## CNTNAP2 Contactin associated protein 2, Macaca fascicularis

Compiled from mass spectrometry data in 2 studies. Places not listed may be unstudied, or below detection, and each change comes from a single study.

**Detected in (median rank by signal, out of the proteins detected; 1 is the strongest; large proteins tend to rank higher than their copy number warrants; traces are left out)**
- cerebral cortex — no. 620 of 5300 (1 study)
- spinal cord — no. 1100 of 5200 (1 study)

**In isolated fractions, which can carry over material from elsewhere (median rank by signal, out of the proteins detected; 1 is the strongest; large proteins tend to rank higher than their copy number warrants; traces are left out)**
- cerebral cortex, synaptosomes — no. 680 of 7900 (1 study)